ATP-dependent RNA helicase DHX29 (Dhx29), Rattus norvegicus

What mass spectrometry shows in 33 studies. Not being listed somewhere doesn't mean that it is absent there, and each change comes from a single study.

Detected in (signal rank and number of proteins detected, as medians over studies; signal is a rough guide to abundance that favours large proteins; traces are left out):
* INS-1E cells | rank 1600 of 10000 (1 study)
* neurointermediate lobe of pituitary | rank 1300 of 7000 (1 study)
* INS-1 cells | rank 1400 of 5000 (1 study)
* RCS cells | rank 1300 of 3400 (1 study)
* heart primordium | rank 1900 of 7200 (1 study)
* cardiomyocytes | rank 1600 of 5500 (1 study)
* primitive heart tube | rank 1900 of 7100 (1 study)
* NR8383 cells | rank 2100 of 6000 (1 study)
* cultured neuronal cells | rank 2300 of 6300 (1 study)
* cardiac fibroblasts | rank 1600 of 2800 (1 study)
* prostate | rank 1900 of 3900 (1 study)
* astrocytes | rank 2000 of 3700 (1 study)
* oligodendrocyte precursor cells | rank 1900 of 3400 (1 study)
* submandibular gland | rank 2300 of 4700 (1 study)
* thymus | rank 2100 of 3800 (1 study)
* frontal cortex | rank 2400 of 4800 (1 study)
* heart | rank 2900 of 6500 (2 studies, 2600 to 3200)
* PC12 cells | rank 2400 of 3700 (2 studies)
* hippocampus | rank 3500 of 7300 (2 studies, 3400 to 3600)
* bone marrow mesenchymal stromal cells | rank 3600 of 7300 (1 study)
* kidney | rank 3700 of 7600 (2 studies, 2500 to 5000)
* liver | rank 2800 of 4100 (3 studies, 2400 to 3200)
* trigeminal ganglion | rank 3200 of 4800 (1 study)
* right ventricle | rank 3600 of 5300 (1 study)
* left ventricle | rank 3700 of 5400 (1 study)
* spinal cord | rank 4300 of 6700 (2 studies, 3600 to 4900)

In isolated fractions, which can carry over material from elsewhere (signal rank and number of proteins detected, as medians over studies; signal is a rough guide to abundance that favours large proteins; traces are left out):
* INS-1E cells, membranes | rank 980 of 9300 (1 study)
* L6 myoblasts, membranes | rank 1100 of 6200 (1 study)
* INS-1E cells, nucleus | rank 1500 of 9300 (1 study)

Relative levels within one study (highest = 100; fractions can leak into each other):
* fractions of INS-1E cells: membranes 100, nucleus 72, whole 56, cytoplasm 32

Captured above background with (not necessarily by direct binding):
* RNA-interactome-capture pull-downs from cultured neonatal rat cardiomyocytes | UV crosslinked vs non-crosslinked, phenylephrine-treated cells | 9.1× (n=2)
* streptavidin pull-downs of biotinylated proteins from cultured rat cortical neurons expressing BioID2 fusions | TTBK2 pull-down vs GFP control | quantified only in TTBK2 bait (n=3)

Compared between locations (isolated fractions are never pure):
* Rattus norvegicus | cardiac fibroblasts vs cardiomyocytes | 2.5× higher (n=3)
* Rattus norvegicus INS-1E cells | cytoplasm vs total lysate | 2.3× lower (n=3)

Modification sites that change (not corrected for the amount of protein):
* S27 phosphorylation (D3ZHW0): differentiated rat L6 myotubes | thapsigargin vs untreated | 1.7× higher (n=4)
* S27 phosphorylation (D3ZHW0): differentiated rat L6 myotubes | TPA vs untreated | 4.1× higher (n=3)